## Aedes aegypti 5578265 GDI interacting protein, putative

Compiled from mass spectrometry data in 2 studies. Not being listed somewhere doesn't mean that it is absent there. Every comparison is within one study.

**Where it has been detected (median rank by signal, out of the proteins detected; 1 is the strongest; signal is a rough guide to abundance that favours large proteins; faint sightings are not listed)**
- testis (Aedes aegypti with Wolbachia pipientis) — rank 860 of 2400 (1 study)
- Aag-2 cells (Aedes aegypti with Chikungunya virus) — rank 820 of 1300 (1 study)
- Aag-2 cells — rank 960 of 1400 (1 study)

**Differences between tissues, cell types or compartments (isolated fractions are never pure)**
- early embryo vs testis [Aedes aegypti]: quantified only in testis (n=3)